C25F9.11 (PH domain-containing protein), Caenorhabditis elegans [A5JYW3]

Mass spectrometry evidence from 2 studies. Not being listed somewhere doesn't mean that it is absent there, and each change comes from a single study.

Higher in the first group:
- UV-B (60 mJ/cm2, 6 h) vs mock treatment, in whole L1 larvae of Caenorhabditis elegans (wild type N2): 4.4x (n=5)
- UV-B (60 mJ/cm2, 6 h) vs mock treatment, in whole L1 larvae of Caenorhabditis elegans lin-52(n771) mutants: 5.2x (n=5)
- cisplatin (300 ug/ml, 6 h) vs untreated, in 1-day-old adult Caenorhabditis elegans wild-type worms: 3.1x (n=4)